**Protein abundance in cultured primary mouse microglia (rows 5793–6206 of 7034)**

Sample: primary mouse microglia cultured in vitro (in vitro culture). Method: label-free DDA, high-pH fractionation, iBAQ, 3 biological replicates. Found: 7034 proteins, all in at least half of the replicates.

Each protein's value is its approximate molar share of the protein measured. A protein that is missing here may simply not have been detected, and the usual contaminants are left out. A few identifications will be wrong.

5793. Bloc1s6 (Biogenesis of lysosome-related organelles complex 1 subunit 6)  1.1 ppm
5794. Capn3 (Calpain-3)  1.1 ppm
5795. Orai3 (Protein orai-3)  1.1 ppm
5796. Agrn (Agrin)  1.1 ppm
5797. Fitm2 (Acyl-coenzyme A diphosphatase FITM2)  1.1 ppm
5798. Ptprm (Receptor-type tyrosine-protein phosphatase mu)  1.1 ppm
5799. Rictor (Rapamycin-insensitive companion of mTOR)  1.1 ppm
5800. Dtx3 (Probable E3 ubiquitin-protein ligase DTX3)  1.1 ppm
5801. Rrp8 (Ribosomal RNA-processing protein 8)  1.1 ppm
5802. Nsun4 (5-cytosine rRNA methyltransferase NSUN4)  1.1 ppm
5803. Clk3 (Dual specificity protein kinase CLK3)  1.1 ppm
5804. Dcun1d2 (DCN1-like protein 2)  1.1 ppm
5805. Hykk (Hydroxylysine kinase)  1.1 ppm
5806. Plpp2 (Phospholipid phosphatase 2)  1.1 ppm
5807. Cdh13 (Cadherin-13)  1.1 ppm
5808. Cyb5d2 (Neuferricin)  1.1 ppm
5809. Neurl3 (E3 ubiquitin-protein ligase NEURL3)  1.1 ppm
5810. Ehhadh (Peroxisomal bifunctional enzyme)  1.1 ppm
5811. Snx11 (Sorting nexin-11)  1.1 ppm
5812. Crbn (Protein cereblon)  1.1 ppm
5813. Ifrd1 (Interferon-related developmental regulator 1)  1.1 ppm
5814. Rassf4 (Ras association domain-containing protein 4)  1.1 ppm
5815. Slc2a8 (Solute carrier family 2, facilitated glucose transporter member 8)  1.1 ppm
5816. Tsen34 (tRNA-splicing endonuclease subunit Sen34)  1.1 ppm
5817. Nacc2 (Nucleus accumbens-associated protein 2)  1.1 ppm
5818. Gmeb1 (Glucocorticoid modulatory element-binding protein 1)  1.1 ppm
5819. Gatb (Glutamyl-tRNA(Gln) amidotransferase subunit B, mitochondrial)  1.1 ppm
5820. Cdkn1a (Cyclin-dependent kinase inhibitor 1)  1.1 ppm
5821. Tpcn2 (Two pore channel protein 2)  1.1 ppm
5822. Hdac10 (Polyamine deacetylase HDAC10)  1.1 ppm
5823. Fyn (Tyrosine-protein kinase Fyn)  1.1 ppm
5824. Pkp1 (Plakophilin-1)  1.1 ppm
5825. Alkbh6 (Probable RNA/DNA demethylase ALKBH6)  1.1 ppm
5826. Mapda (N6-Methyl-AMP deaminase)  1.1 ppm
5827. Anapc11 (Anaphase-promoting complex subunit 11)  1.1 ppm
5828. Neo1 (Neogenin)  1.1 ppm
5829. Acad11 (Acyl-CoA dehydrogenase family member 11)  1.1 ppm
5830. Trim26 (Tripartite motif-containing protein 26)  1 ppm
5831. Chac2 (Putative glutathione-specific gamma-glutamylcyclotransferase 2)  1 ppm
5832. Natd1 (Protein NATD1)  1 ppm
5833. Irf2bp1 (Interferon regulatory factor 2-binding protein 1)  1 ppm
5834. Tbc1d2b (TBC1 domain family member 2B)  1 ppm
5835. Pacsin3 (Protein kinase C and casein kinase II substrate protein 3)  1 ppm
5836. Tyw1 (S-adenosyl-L-methionine-dependent tRNA 4-demethylwyosine synthase TYW1)  1 ppm
5837. Rab28 (Ras-related protein Rab-28)  1 ppm
5838. Gemin4 (Gem (Nuclear organelle) associated protein 4)  1 ppm
5839. Rbm19 (Probable RNA-binding protein 19)  1 ppm
5840. Rasal1 (RasGAP-activating-like protein 1)  1 ppm
5841. Abhd13 (Protein ABHD13)  1 ppm
5842. Rdh10 (Retinol dehydrogenase 10)  1 ppm
5843. Magi1 (Membrane-associated guanylate kinase, WW and PDZ domain-containing protein 1)  1 ppm
5844. Ndp (Norrin)  1 ppm
5845. Dcp2 (m7GpppN-mRNA hydrolase)  1 ppm
5846. Sat2 (Thialysine N-epsilon-acetyltransferase)  1 ppm
5847. Wdr20 (WD repeat-containing protein 20)  1 ppm
5848. Tubb4a (Tubulin beta-4A chain)  1 ppm
5849. Aar2 (Protein AAR2 homolog)  1 ppm
5850. Rcan1 (Calcipressin-1)  1 ppm
5851. Ppp1r37 (Protein phosphatase 1 regulatory subunit 37)  1 ppm
5852. Mideas (Mitotic deacetylase associated SANT domain protein)  1 ppm
5853. Slc35c2 (Solute carrier family 35 member C2)  1 ppm
5854. Grm1 (Metabotropic glutamate receptor 1)  1 ppm
5855. Dnajb2 (DnaJ homolog subfamily B member 2)  1 ppm
5856. Med16 (Mediator of RNA polymerase II transcription subunit 16)  1 ppm
5857. Xpo6 (Exportin-6)  1 ppm
5858. Tarbp1 (tRNA (guanosine(18)-2'-O)-methyltransferase TARBP1)  1 ppm
5859. Epn2 (Epsin-2)  1 ppm
5860. Dnajc15 (DnaJ homolog subfamily C member 15)  1 ppm
5861. Sp2 (Transcription factor Sp2)  1 ppm
5862. Eef2k (Eukaryotic elongation factor 2 kinase)  1 ppm
5863. Hps4 (BLOC-3 complex member HPS4)  1 ppm
5864. Nf2 (Merlin)  1 ppm
5865. Suz12 (Polycomb protein Suz12)  1 ppm
5866. N4bp1 (NEDD4-binding protein 1)  1 ppm
5867. Mapk8 (Mitogen-activated protein kinase 8)  1 ppm
5868. Dpp6 (A-type potassium channel modulatory protein DPP6)  1 ppm
5869. Ppef2 (Serine/threonine-protein phosphatase with EF-hands 2)  1 ppm
5870. Dicer1 (Endoribonuclease Dicer)  1 ppm
5871. Dmxl2 (DmX-like protein 2)  0.99 ppm
5872. Ctc1 (CST complex subunit CTC1)  0.99 ppm
5873. Zdhhc17 (Palmitoyltransferase ZDHHC17)  0.99 ppm
5874. Tmem126b (Complex I assembly factor TMEM126B, mitochondrial)  0.99 ppm
5875. Dgkq (Diacylglycerol kinase theta)  0.99 ppm
5876. Ext1 (Exostosin-1)  0.98 ppm
5877. Ints12 (Integrator complex subunit 12)  0.98 ppm
5878. Lmod1 (Leiomodin-1)  0.98 ppm
5879. Slc25a26 (Mitochondrial S-adenosylmethionine carrier protein)  0.98 ppm
5880. Insr (Insulin receptor)  0.98 ppm
5881. Emsy (BRCA2-interacting transcriptional repressor EMSY)  0.98 ppm
5882. Katnb1 (Katanin p80 WD40 repeat-containing subunit B1)  0.98 ppm
5883. Atg2b (Autophagy-related protein 2 homolog B)  0.98 ppm
5884. Ttc23l (Tetratricopeptide repeat protein 23-like)  0.97 ppm
5885. Klhl11 (Kelch-like protein 11)  0.97 ppm
5886. Gtpbp8 (GTP-binding protein 8)  0.97 ppm
5887. Slc8b1 (Mitochondrial sodium/calcium exchanger protein)  0.97 ppm
5888. Sde2 (Splicing regulator SDE2)  0.97 ppm
5889. Xylt1 (Xylosyltransferase 1)  0.97 ppm
5890. Tusc2 (Tumor suppressor candidate 2)  0.97 ppm
5891. Dhx32 (Putative pre-mRNA-splicing factor ATP-dependent RNA helicase DHX32)  0.97 ppm
5892. Hycc2 (Hyccin 2)  0.97 ppm
5893. Nol12 (Nucleolar protein 12)  0.97 ppm
5894. Phf3 (PHD finger protein 3)  0.97 ppm
5895. Ube3b (Ubiquitin-protein ligase E3B)  0.97 ppm
5896. Grk6 (G protein-coupled receptor kinase 6)  0.97 ppm
5897. Cdyl (Chromodomain Y-like protein)  0.97 ppm
5898. Rbm43 (RNA-binding protein 43)  0.97 ppm
5899. Itpr3 (Inositol 1,4,5-trisphosphate-gated calcium channel ITPR3)  0.96 ppm
5900. Cdk2ap1/Cdk2ap2 (Cyclin-dependent kinase 2-associated protein 1)  0.96 ppm
5901. Zfand5 (AN1-type zinc finger protein 5)  0.96 ppm
5902. Csnk1g2 (Casein kinase I isoform gamma-2)  0.96 ppm
5903. Ephx2 (Bifunctional epoxide hydrolase 2)  0.96 ppm
5904. Chpf2 (Hexosyltransferase)  0.96 ppm
5905. Mocs2 (Molybdopterin synthase catalytic subunit)  0.95 ppm
5906. Ccdc88c (Protein Daple)  0.95 ppm
5907. Sh3pxd2a (SH3 and PX domain-containing protein 2A)  0.95 ppm
5908. Cnot6l (CCR4-NOT transcription complex subunit 6-like)  0.94 ppm
5909. Pcnt (Pericentrin)  0.94 ppm
5910. Vps54 (Vacuolar protein sorting-associated protein 54)  0.94 ppm
5911. Ticrr (Treslin)  0.94 ppm
5912. Med1 (Mediator of RNA polymerase II transcription subunit 1)  0.94 ppm
5913. Coq10a (Coenzyme Q-binding protein COQ10 homolog B, mitochondrial)  0.94 ppm
5914. Nid1 (Nidogen-1)  0.94 ppm
5915. Pfkfb2 (6-phosphofructo-2-kinase/fructose-2,6-bisphosphatase 2)  0.94 ppm
5916. Chst14 (Carbohydrate sulfotransferase 14)  0.93 ppm
5917. Oit3 (Oncoprotein-induced transcript 3 protein)  0.93 ppm
5918. Eef1akmt4 (EEF1A lysine methyltransferase 4)  0.93 ppm
5919. Foxred1 (FAD-dependent oxidoreductase domain-containing protein 1)  0.93 ppm
5920. Pnpla6 (Patatin-like phospholipase domain-containing protein 6)  0.93 ppm
5921. Bcl2l11 (Bcl-2-like protein 11)  0.93 ppm
5922. Rfc1 (Replication factor C subunit 1)  0.93 ppm
5923. Tmem245 (Transmembrane protein 245)  0.93 ppm
5924. Fnbp4 (Formin-binding protein 4)  0.93 ppm
5925. Secisbp2 (Selenocysteine insertion sequence-binding protein 2)  0.93 ppm
5926. Lig3 (DNA ligase 3)  0.93 ppm
5927. Rbm33 (RNA-binding protein 33)  0.92 ppm
5928. Obsl1 (Obscurin-like protein 1)  0.92 ppm
5929. Zc3h7a (Zinc finger CCCH type containing 7 A)  0.92 ppm
5930. Tmem263 (Transmembrane protein 263)  0.92 ppm
5931. Tasor (Protein TASOR)  0.92 ppm
5932. Dhx57 (Putative ATP-dependent RNA helicase DHX57)  0.91 ppm
5933. Hspbap1 (HSPB1-associated protein 1)  0.91 ppm
5934. Dph7 (Diphthine methyltransferase)  0.91 ppm
5935. Sorl1 (Sortilin-related receptor)  0.91 ppm
5936. Suox (Sulfite oxidase, mitochondrial)  0.91 ppm
5937. Traf7 (E3 ubiquitin-protein ligase TRAF7)  0.91 ppm
5938. Ly96 (Lymphocyte antigen 96)  0.91 ppm
5939. Lipt2 (Octanoyl-[acyl-carrier-protein]:protein N-octanoyltransferase LIPT2, mitochondrial)  0.91 ppm
5940. Slit2 (Slit homolog 2 protein)  0.91 ppm
5941. Ankrd28 (Serine/threonine-protein phosphatase 6 regulatory ankyrin repeat subunit A)  0.91 ppm
5942. Cd276 (CD276 antigen)  0.91 ppm
5943. Trnau1ap (tRNA selenocysteine 1-associated protein 1)  0.91 ppm
5944. Slc25a16 (Solute carrier family 25 member 16)  0.91 ppm
5945. Dusp12 (Dual specificity protein phosphatase 12)  0.9 ppm
5946. Asb6 (Ankyrin repeat and SOCS box protein 6)  0.9 ppm
5947. Chd8 (Chromodomain-helicase-DNA-binding protein 8)  0.9 ppm
5948. Atp13a3 (Polyamine-transporting ATPase 13A3)  0.9 ppm
5949. Gpr89 (Golgi pH regulator)  0.9 ppm
5950. Trip6 (Thyroid receptor-interacting protein 6)  0.9 ppm
5951. Armc6 (Armadillo repeat-containing protein 6)  0.89 ppm
5952. Kntc1 (Kinetochore-associated protein 1)  0.89 ppm
5953. Tbc1d12 (TBC1 domain family member 12)  0.89 ppm
5954. Cd300lf (CMRF35-like molecule 1)  0.89 ppm
5955. Srbd1 (S1 RNA-binding domain-containing protein 1)  0.89 ppm
5956. Rchy1 (RING finger and CHY zinc finger domain-containing protein 1)  0.89 ppm
5957. Phf10 (PHD finger protein 10)  0.89 ppm
5958. Gps2 (G protein pathway suppressor 2)  0.89 ppm
5959. Lage3 (EKC/KEOPS complex subunit Lage3)  0.89 ppm
5960. Ubr7 (Putative E3 ubiquitin-protein ligase UBR7)  0.89 ppm
5961. Afg3l1 (Mitochondrial inner membrane m-AAA protease component AFG3L1)  0.89 ppm
5962. Slc1a3 (Excitatory amino acid transporter 1)  0.89 ppm
5963. Atg14 (Beclin 1-associated autophagy-related key regulator)  0.89 ppm
5964. Ttpal (Alpha-tocopherol transfer protein-like)  0.89 ppm
5965. Phf23 (PHD finger protein 23)  0.89 ppm
5966. Crtc2 (CREB-regulated transcription coactivator 2)  0.88 ppm
5967. Phf6 (PHD finger protein 6)  0.88 ppm
5968. Itga4 (Integrin alpha-4)  0.88 ppm
5969. Tbc1d2 (TBC1 domain family member 2A)  0.88 ppm
5970. Iigp1 (Interferon-inducible GTPase 1)  0.88 ppm
5971. Mdc1 (Mediator of DNA damage checkpoint protein 1)  0.88 ppm
5972. Spty2d1 (Protein SPT2 homolog)  0.88 ppm
5973. Mdn1 (Midasin)  0.88 ppm
5974. Cdkal1 (Threonylcarbamoyladenosine tRNA methylthiotransferase)  0.88 ppm
5975. Phldb2 (Pleckstrin homology-like domain family B member 2)  0.88 ppm
5976. Epha2 (Ephrin type-A receptor 2)  0.88 ppm
5977. Myoc (Myocilin)  0.88 ppm
5978. Tmco3 (Transmembrane and coiled-coil domain-containing protein 3)  0.88 ppm
5979. Fars2 (Phenylalanine--tRNA ligase, mitochondrial)  0.87 ppm
5980. Mettl3 (N(6)-adenosine-methyltransferase catalytic subunit METTL3)  0.87 ppm
5981. Wdr47 (WD repeat-containing protein 47)  0.87 ppm
5982. Plpp6 (Polyisoprenoid diphosphate/phosphate phosphohydrolase PLPP6)  0.87 ppm
5983. Nradd (Death domain-containing membrane protein NRADD)  0.87 ppm
5984. Cd300lb (CMRF35-like molecule 7)  0.87 ppm
5985. Tut4 (Terminal uridylyltransferase 4)  0.87 ppm
5986. Secisbp2l (Selenocysteine insertion sequence-binding protein 2-like)  0.87 ppm
5987. Atxn1l (Ataxin-1-like)  0.87 ppm
5988. Masp1 (Mannan-binding lectin serine protease 1)  0.87 ppm
5989. Med13 (Mediator of RNA polymerase II transcription subunit 13)  0.86 ppm
5990. Gtf2h3 (General transcription factor IIH subunit 3)  0.86 ppm
5991. Selenon (Selenoprotein N)  0.86 ppm
5992. Tacc3 (Transforming acidic coiled-coil-containing protein 3)  0.86 ppm
5993. Ptges3l (Putative protein PTGES3L)  0.85 ppm
5994. Pcbp3 (Poly(rC)-binding protein 3)  0.85 ppm
5995. Sin3b (Paired amphipathic helix protein Sin3b)  0.85 ppm
5996. Cd80 (T-lymphocyte activation antigen CD80)  0.85 ppm
5997. Alg6 (Dolichyl pyrophosphate Man9GlcNAc2 alpha-1,3-glucosyltransferase)  0.85 ppm
5998. Arhgap35 (Rho GTPase-activating protein 35)  0.85 ppm
5999. Kdm3a (Lysine-specific demethylase 3A)  0.85 ppm
6000. Kif4 (Chromosome-associated kinesin KIF4)  0.85 ppm
6001. Arl4c (ADP-ribosylation factor-like protein 4C)  0.85 ppm
6002. Rnf123 (E3 ubiquitin-protein ligase RNF123)  0.85 ppm
6003. Elf4 (ETS-related transcription factor Elf-4)  0.85 ppm
6004. Pdk2 ([Pyruvate dehydrogenase (acetyl-transferring)] kinase isozyme 2, mitochondrial)  0.85 ppm
6005. Pxmp4 (Peroxisomal membrane protein 4)  0.84 ppm
6006. Ptgis (Prostacyclin synthase)  0.84 ppm
6007. Wbp4 (WW domain-binding protein 4)  0.84 ppm
6008. Phf14 (PHD finger protein 14)  0.84 ppm
6009. Ccdc71l (Coiled-coil domain containing 71 like)  0.84 ppm
6010. Ptp4a3 (Protein tyrosine phosphatase type IVA 3)  0.84 ppm
6011. Cdc27 (Cell division cycle protein 27 homolog)  0.83 ppm
6012. Nsd3 (Histone-lysine N-methyltransferase NSD3)  0.83 ppm
6013. Cdk16 (Cyclin-dependent kinase 16)  0.83 ppm
6014. Galnt4 (Polypeptide N-acetylgalactosaminyltransferase 4)  0.83 ppm
6015. Mkrn2 (E3 ubiquitin-protein ligase makorin-2)  0.83 ppm
6016. Rxrb (Retinoic acid receptor RXR-beta)  0.83 ppm
6017. L2hgdh (L-2-hydroxyglutarate dehydrogenase, mitochondrial)  0.83 ppm
6018. Nfix (Nuclear factor 1 X-type)  0.82 ppm
6019. Taf7 (Transcription initiation factor TFIID subunit 7)  0.82 ppm
6020. Mycbp2 (E3 ubiquitin-protein ligase MYCBP2)  0.82 ppm
6021. Trio (Triple functional domain protein)  0.82 ppm
6022. Srgap3 (SLIT-ROBO Rho GTPase-activating protein 3)  0.82 ppm
6023. Ptk2 (Focal adhesion kinase 1)  0.82 ppm
6024. Cyp4f14 (Leukotriene-B4 omega-hydroxylase 3)  0.81 ppm
6025. Chek2 (Serine/threonine-protein kinase Chk2)  0.81 ppm
6026. Gstt2 (Glutathione S-transferase theta-2)  0.81 ppm
6027. Rnf130 (E3 ubiquitin-protein ligase RNF130)  0.81 ppm
6028. Itpr1 (Inositol 1,4,5-trisphosphate-gated calcium channel ITPR1)  0.81 ppm
6029. Bptf (Bromodomain PHD finger transcription factor)  0.81 ppm
6030. Axl (Tyrosine-protein kinase receptor UFO)  0.81 ppm
6031. Med19 (Mediator of RNA polymerase II transcription subunit 19)  0.81 ppm
6032. Ttc13 (Tetratricopeptide repeat domain 13)  0.81 ppm
6033. Kdm5a (Lysine-specific demethylase 5A)  0.81 ppm
6034. Setd2 (Histone-lysine N-methyltransferase SETD2)  0.8 ppm
6035. Hcar2 (Hydroxycarboxylic acid receptor 2)  0.8 ppm
6036. Sbf2 (Myotubularin-related protein 13)  0.8 ppm
6037. Stat5a (Signal transducer and activator of transcription 5A)  0.8 ppm
6038. Tlk1 (Serine/threonine-protein kinase tousled-like 1)  0.8 ppm
6039. Cic (Protein capicua homolog)  0.8 ppm
6040. Slf2 (SMC5-SMC6 complex localization factor protein 2)  0.8 ppm
6041. Prkd2 (Serine/threonine-protein kinase D2)  0.8 ppm
6042. Znf771 (Zinc finger protein 771)  0.8 ppm
6043. Polr3f (DNA-directed RNA polymerase III subunit RPC6)  0.8 ppm
6044. Irf2 (Interferon regulatory factor 2)  0.8 ppm
6045. Jak2 (Tyrosine-protein kinase JAK2)  0.8 ppm
6046. Katna1 (Katanin p60 ATPase-containing subunit A1)  0.79 ppm
6047. Fam151b (Protein FAM151B)  0.79 ppm
6048. Otud5 (OTU domain-containing protein 5)  0.79 ppm
6049. Mtx3 (Metaxin)  0.79 ppm
6050. Surf2 (Surfeit locus protein 2)  0.79 ppm
6051. Brd7 (Bromodomain-containing protein 7)  0.79 ppm
6052. Tonsl (Tonsoku-like protein)  0.79 ppm
6053. Micall1 (MICAL-like protein 1)  0.79 ppm
6054. Eif4enif1 (Eukaryotic translation initiation factor 4E transporter)  0.79 ppm
6055. Asb3 (Ankyrin repeat and SOCS box protein 3)  0.79 ppm
6056. Fat1 (FAT atypical cadherin 1)  0.79 ppm
6057. Ppp1r9a (Neurabin-1)  0.79 ppm
6058. Sp140 (Sp140 nuclear body protein)  0.79 ppm
6059. Mblac2 (Acyl-coenzyme A thioesterase MBLAC2)  0.79 ppm
6060. Hspa1l (Heat shock 70 kDa protein 1-like)  0.78 ppm
6061. Ubn2 (Ubinuclein-2)  0.78 ppm
6062. Med14 (Mediator of RNA polymerase II transcription subunit 14)  0.78 ppm
6063. Dnajc17 (DnaJ homolog subfamily C member 17)  0.78 ppm
6064. Kif1a (Kinesin-like protein KIF1A)  0.78 ppm
6065. Atp2b4 (Plasma membrane calcium-transporting ATPase 4)  0.78 ppm
6066. Tmem260 (Protein O-mannosyl-transferase TMEM260)  0.78 ppm
6067. Ctnna2 (Catenin alpha-2)  0.78 ppm
6068. Zscan26 (Zinc finger and SCAN domain-containing protein 26)  0.77 ppm
6069. Inpp4b (Type II inositol 3,4-bisphosphate 4-phosphatase)  0.77 ppm
6070. Itga7 (Integrin alpha-7)  0.77 ppm
6071. Sft2d3 (Vesicle transport protein SFT2C)  0.77 ppm
6072. Anapc10 (Anaphase-promoting complex subunit 10)  0.77 ppm
6073. Zc3h7b (Zinc finger CCCH type containing 7B)  0.77 ppm
6074. Gpc6 (Glypican-6)  0.77 ppm
6075. Ccdc186 (Coiled-coil domain-containing protein 186)  0.76 ppm
6076. Shkbp1 (SH3KBP1-binding protein 1)  0.76 ppm
6077. Nemp1 (Nuclear envelope integral membrane protein 1)  0.76 ppm
6078. Rasa2 (Ras GTPase-activating protein 2)  0.76 ppm
6079. Fbxo21 (F-box only protein 21)  0.76 ppm
6080. Tnrc6b (Trinucleotide repeat-containing gene 6B protein)  0.76 ppm
6081. Ep400 (E1A-binding protein p400)  0.76 ppm
6082. Ssna1 (Microtubule nucleation factor SSNA1)  0.76 ppm
6083. Rb1cc1 (RB1-inducible coiled-coil protein 1)  0.76 ppm
6084. Samd4a (Protein Smaug homolog 1)  0.76 ppm
6085. Nudt13 (NAD(P)H pyrophosphatase NUDT13, mitochondrial)  0.76 ppm
6086. Ep300 (Histone acetyltransferase p300)  0.76 ppm
6087. Hsd11b1 (11-beta-hydroxysteroid dehydrogenase 1)  0.76 ppm
6088. Abhd17a (Alpha/beta hydrolase domain-containing protein 17A)  0.76 ppm
6089. Akap9 (A-kinase anchor protein 9)  0.76 ppm
6090. R3hdm4 (R3H domain-containing protein 4)  0.76 ppm
6091. Zfand3 (AN1-type zinc finger protein 3)  0.76 ppm
6092. Clec16a (Protein CLEC16A)  0.75 ppm
6093. Alkbh7 (Alpha-ketoglutarate-dependent dioxygenase alkB homolog 7, mitochondrial)  0.75 ppm
6094. Fkrp (Ribitol 5-phosphate transferase FKRP)  0.75 ppm
6095. Cd83 (CD83 antigen)  0.75 ppm
6096. Fggy (FGGY carbohydrate kinase domain-containing protein)  0.75 ppm
6097. Dcaf5 (DDB1- and CUL4-associated factor 5)  0.75 ppm
6098. Mvk (Mevalonate kinase)  0.75 ppm
6099. Ints2 (Integrator complex subunit 2)  0.75 ppm
6100. Pomk (Protein O-mannose kinase)  0.75 ppm
6101. Rnf34 (E3 ubiquitin-protein ligase RNF34)  0.75 ppm
6102. Rin1 (Ras and Rab interactor 1)  0.74 ppm
6103. Nbn (Nibrin)  0.74 ppm
6104. Bach1 (Transcription regulator protein BACH1)  0.74 ppm
6105. Slc25a15 (Mitochondrial ornithine transporter 1)  0.74 ppm
6106. Prmt6 (Protein arginine N-methyltransferase 6)  0.74 ppm
6107. Prpf18 (Pre-mRNA-splicing factor 18)  0.74 ppm
6108. Paat (ATPase PAAT)  0.74 ppm
6109. Utp20 (Small subunit processome component 20 homolog)  0.74 ppm
6110. Polr1a (DNA-directed RNA polymerase I subunit RPA1)  0.74 ppm
6111. Tulp3 (Tubby-related protein 3)  0.74 ppm
6112. Mocs1 (Molybdenum cofactor biosynthesis protein 1)  0.74 ppm
6113. E2f4 (Transcription factor E2F4)  0.74 ppm
6114. Kiaa0319l (Dyslexia-associated protein KIAA0319-like protein)  0.74 ppm
6115. Fam117b (Protein FAM117B)  0.74 ppm
6116. Phactr2 (Phosphatase and actin regulator)  0.74 ppm
6117. Slc35c1 (GDP-fucose transporter 1)  0.73 ppm
6118. Prkg1 (cGMP-dependent protein kinase 1)  0.73 ppm
6119. Bmpr2 (Bone morphogenetic protein receptor type-2)  0.73 ppm
6120. Ints6 (Integrator complex subunit 6)  0.73 ppm
6121. Abca3 (Phospholipid-transporting ATPase ABCA3)  0.73 ppm
6122. Efemp2 (EGF-containing fibulin-like extracellular matrix protein 2)  0.73 ppm
6123. Fut11 (GDP-fucose protein O-fucosyltransferase 4)  0.73 ppm
6124. Vps13d (Vacuolar protein sorting 13D)  0.73 ppm
6125. Lrp1b (Low-density lipoprotein receptor-related protein 1B)  0.72 ppm
6126. Atg13 (Autophagy-related protein 13)  0.72 ppm
6127. Gsap (Gamma-secretase-activating protein)  0.72 ppm
6128. Angel2 (Protein angel homolog 2)  0.72 ppm
6129. Dis3l (DIS3-like exonuclease 1)  0.72 ppm
6130. Ccdc97 (Coiled-coil domain-containing protein 97)  0.72 ppm
6131. Plbd1 (Phospholipase B-like 1)  0.72 ppm
6132. Nsrp1 (Nuclear speckle splicing regulatory protein 1)  0.72 ppm
6133. Tex2 (Testis-expressed protein 2)  0.71 ppm
6134. Ndufaf6 (NADH dehydrogenase (ubiquinone) complex I, assembly factor 6)  0.71 ppm
6135. Rassf3 (Ras association domain-containing protein 3)  0.71 ppm
6136. Haus5 (HAUS augmin-like complex subunit 5)  0.71 ppm
6137. Sntb1 (Beta-1-syntrophin)  0.71 ppm
6138. St3gal5 (Lactosylceramide alpha-2,3-sialyltransferase)  0.71 ppm
6139. Traf5 (TNF receptor-associated factor 5)  0.71 ppm
6140. Rsbn1 (Lysine-specific demethylase 9)  0.71 ppm
6141. Ank2 (Ankyrin-2)  0.71 ppm
6142. Atg4c (Cysteine protease ATG4C)  0.71 ppm
6143. Brd9 (Bromodomain-containing protein 9)  0.71 ppm
6144. Cd101 (Immunoglobulin superfamily member 2)  0.71 ppm
6145. Krit1 (Krev interaction trapped protein 1)  0.7 ppm
6146. Iap (IgE-binding protein)  0.7 ppm
6147. Vps13a (Intermembrane lipid transfer protein VPS13A)  0.7 ppm
6148. Jmjd8 (JmjC domain-containing protein 8)  0.7 ppm
6149. Kansl2 (KAT8 regulatory NSL complex subunit 2)  0.7 ppm
6150. Ubr3 (E3 ubiquitin-protein ligase UBR3)  0.7 ppm
6151. Map6 (Microtubule-associated protein 6)  0.7 ppm
6152. Brpf1 (Peregrin)  0.7 ppm
6153. Aebp1 (Adipocyte enhancer-binding protein 1)  0.7 ppm
6154. Tfb1m (Dimethyladenosine transferase 1, mitochondrial)  0.7 ppm
6155. Gas8 (Dynein regulatory complex subunit 4)  0.7 ppm
6156. Ubxn8 (UBX domain-containing protein 8)  0.69 ppm
6157. Calcoco1 (Calcium-binding and coiled-coil domain-containing protein 1)  0.69 ppm
6158. Bod1l (Biorientation of chromosomes in cell division protein 1-like 1)  0.69 ppm
6159. Mef2c (Myocyte-specific enhancer factor 2C)  0.69 ppm
6160. Phf8 (Histone lysine demethylase PHF8)  0.69 ppm
6161. Sardh (Sarcosine dehydrogenase, mitochondrial)  0.69 ppm
6162. Ddx10 (Probable ATP-dependent RNA helicase DDX10)  0.69 ppm
6163. Ggt5 (Glutathione hydrolase 5 proenzyme)  0.69 ppm
6164. Rffl (E3 ubiquitin-protein ligase rififylin)  0.69 ppm
6165. Fem1b (Protein fem-1 homolog B)  0.69 ppm
6166. Kif16b (Kinesin-like protein KIF16B)  0.69 ppm
6167. Dennd1b (DENN domain-containing protein 1B)  0.68 ppm
6168. Afap1 (Actin filament-associated protein 1)  0.68 ppm
6169. Gtpbp3 (5-taurinomethyluridine-[tRNA] synthase subunit GTPB3, mitochondrial)  0.68 ppm
6170. Txlng (Gamma-taxilin)  0.68 ppm
6171. Ehmt2 (Histone-lysine N-methyltransferase EHMT2)  0.68 ppm
6172. Pdzd11 (PDZ domain-containing protein 11)  0.68 ppm
6173. Brd1 (Bromodomain-containing protein 1)  0.68 ppm
6174. Gstm4 (Glutathione S-transferase Mu 4)  0.68 ppm
6175. Dip2c (Dip2c protein)  0.68 ppm
6176. Slc22a4 (Solute carrier family 22 member 4)  0.67 ppm
6177. Traf6 (TNF receptor-associated factor 6)  0.67 ppm
6178. Zbtb2 (Zinc finger and BTB domain containing 2)  0.67 ppm
6179. Foxo3 (Forkhead box protein O3)  0.67 ppm
6180. Dennd2b (DENN domain-containing protein 2B)  0.67 ppm
6181. Atp8a2 (Phospholipid-transporting ATPase IB)  0.67 ppm
6182. Col9a1 (Collagen alpha-1(IX) chain)  0.67 ppm
6183. Ccdc88a (Girdin)  0.66 ppm
6184. Slc35d2 (Nucleotide sugar transporter SLC35D2)  0.66 ppm
6185. Snupn (Snurportin-1)  0.66 ppm
6186. Srfbp1 (Serum response factor-binding protein 1)  0.66 ppm
6187. Golm2 (Protein GOLM2)  0.66 ppm
6188. Piezo1 (Piezo-type mechanosensitive ion channel component 1)  0.66 ppm
6189. Marchf6 (E3 ubiquitin-protein ligase MARCHF6)  0.66 ppm
6190. Aptx (Aprataxin)  0.66 ppm
6191. Ankrd40 (Ankyrin repeat domain-containing protein 40)  0.66 ppm
6192. Lrrc8c (Volume-regulated anion channel subunit LRRC8C)  0.65 ppm
6193. Ndel1 (Nuclear distribution protein nudE-like 1)  0.65 ppm
6194. Tmem164 (Transmembrane protein 164)  0.65 ppm
6195. Isoc2b (Isochorismatase domain-containing protein 2B)  0.65 ppm
6196. Nol4l (Nucleolar protein 4-like)  0.65 ppm
6197. Adgrg1 (Adhesion G-protein coupled receptor G1)  0.65 ppm
6198. Pcdhgc3 (Protocadherin gamma-C3)  0.65 ppm
6199. Atl1 (Atlastin-1)  0.64 ppm
6200. Cacfd1 (Calcium channel flower homolog)  0.64 ppm
6201. Col6a2 (Collagen alpha-2(VI) chain)  0.64 ppm
6202. Dlg3 (Disks large homolog 3)  0.64 ppm
6203. Rbm45 (RNA-binding protein 45)  0.64 ppm
6204. Mrgbp (MRG/MORF4L-binding protein)  0.64 ppm
6205. Mcm3ap (Germinal-center associated nuclear protein)  0.64 ppm
6206. Pdcd2 (Programmed cell death protein 2)  0.64 ppm